## NDUFS8 – NADH dehydrogenase [ubiquinone] iron-sulfur protein 8, mitochondrial, Sus scrofa

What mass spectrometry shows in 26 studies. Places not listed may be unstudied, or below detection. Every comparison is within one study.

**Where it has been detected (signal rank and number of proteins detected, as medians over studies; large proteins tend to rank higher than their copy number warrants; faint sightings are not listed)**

heart	#140 of 2400 (1 study)
heart left ventricle	#310 of 2400 (2 studies, 310 to 320)
skeletal muscle	#400 of 1900 (2 studies, 310 to 480)
caudate nucleus	#740 of 5100 (1 study)
longissimus dorsi muscle	#730 of 5100 (1 study)
skeletal muscle	#310 of 780 (1 study)
liver	#870 of 5600 (1 study)
heart	#440 of 1400 (1 study)
stomach pylorus	#670 of 3000 (1 study)
vocal fold	#500 of 1600 (1 study)
distal colon	#710 of 3200 (1 study)
cerebral cortex	#860 of 4600 (1 study)
sperm	#520 of 1700 (1 study)
pancreas	#1200 of 6500 (2 studies, 1000 to 1400)
pancreatic ductal organoids	#1300 of 8300 (1 study)
ileum	#880 of 3300 (1 study)
breast	#720 of 2200 (1 study)
cecum	#930 of 3500 (1 study)
duodenum	#940 of 3500 (1 study)
jejunum	#940 of 3500 (1 study)
sperm	#690 of 1500 (2 studies, 650 to 730)
stomach fundus	#920 of 2400 (1 study)
anterior pituitary cells	#1700 of 6400 (1 study)
IPEC-J2 cells (Sus scrofa with Salmonella enterica)	#1000 of 2100 (1 study)
artery	#1100 of 2100 (1 study)
lung	#1700 of 4600 (1 study)
IPEC-J2 cells	#1200 of 2000 (1 study)
fermented sausage (Sus scrofa with Lactococcus lactis)	#1300 of 1900 (1 study)
kidney	#1800 of 3300 (1 study)
lung	#2700 of 6100 (1 study)
endometrium	#2600 of 5100 (1 study)
proximal colon	#2200 of 3500 (1 study)
pituitary gland	#3700 of 6400 (1 study)

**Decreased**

skeletal muscle (tibialis cranialis) of 3.5-month-old pigs; Duchenne muscular dystrophy model (DMD exon 52 deletion) vs wild type: 2.3x (n=3)